Plasmodium falciparum PF3D7_0501100.2 (Heat shock protein 40, type II)

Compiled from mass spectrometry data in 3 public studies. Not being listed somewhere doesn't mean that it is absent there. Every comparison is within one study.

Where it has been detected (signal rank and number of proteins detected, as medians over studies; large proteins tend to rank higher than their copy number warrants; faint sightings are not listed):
- asexual blood stage (Plasmodium falciparum with Homo sapiens) — #1400 of 5900 (1 study)
- gametocytes — #1400 of 4300 (1 study)
- cultured cells — #1900 of 3500 (1 study)